Title: Macaca mulatta CSTB – Cystatin-B

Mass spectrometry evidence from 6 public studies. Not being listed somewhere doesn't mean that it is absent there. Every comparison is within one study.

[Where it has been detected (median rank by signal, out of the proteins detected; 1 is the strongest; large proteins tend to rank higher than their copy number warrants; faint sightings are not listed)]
  thyroid gland [rank 150 of 5000 (1 study)]
  skin of back [rank 160 of 5300 (1 study)]
  facial skin [rank 130 of 3400 (1 study)]
  fallopian tube [rank 190 of 6400 (1 study)]
  uterus [rank 230 of 4800 (1 study)]
  aortic arch [rank 280 of 4800 (1 study)]
  ileocecum [rank 290 of 5300 (1 study)]
  cecum [rank 340 of 6500 (1 study)]
  pancreas [rank 310 of 5300 (1 study)]
  thymus [rank 360 of 6800 (1 study)]
  ovary [rank 320 of 4400 (1 study)]
  carotid artery [rank 320 of 4500 (1 study)]
  entorhinal cortex [rank 180 of 1300 (1 study)]
  supramarginal gyrus [rank 410 of 6200 (1 study)]
  dorsolateral prefrontal cortex [rank 180 of 1100 (1 study)]
  pituitary gland [rank 480 of 7200 (1 study)]
  stomach [rank 480 of 6600 (1 study)]
  hypothalamus [rank 460 of 6100 (1 study)]
  primary visual cortex [rank 210 of 1200 (1 study)]
  duodenum [rank 470 of 5900 (1 study)]
  hippocampus [rank 470 of 5800 (1 study)]
  femoral artery [rank 360 of 3500 (1 study)]
  adrenal gland [rank 540 of 7100 (1 study)]
  frontal pole [rank 510 of 6000 (1 study)]
  lung [rank 510 of 6200 (1 study)]
  kidney [rank 540 of 5900 (1 study)]
  superior temporal gyrus [rank 560 of 6000 (1 study)]
  heart [rank 420 of 3300 (1 study)]
  spleen [rank 700 of 6400 (1 study)]
  liver [rank 680 of 4900 (1 study)]
  femoral vein [rank 560 of 3300 (1 study)]
  seminal plasma [rank 600 of 1600 (1 study)]
  skeletal muscle [rank 670 of 2000 (1 study)]
  cerebrospinal fluid [rank 420 of 750 (1 study)]

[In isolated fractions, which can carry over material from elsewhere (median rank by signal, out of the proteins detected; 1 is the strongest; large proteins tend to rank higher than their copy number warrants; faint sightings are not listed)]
  prefrontal cortex, heat-stable fraction [rank 170 of 1200 (1 study)]
  amniotic fluid, depleted of abundant proteins [rank 240 of 1300 (1 study)]

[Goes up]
  gestation day 110 vs day 85, in albumin-depleted amniotic fluid from pregnant rhesus macaques: 2.8x (n=7)
  gestation day 135 vs day 85, in albumin-depleted amniotic fluid from pregnant rhesus macaques: 3.7x (n=7)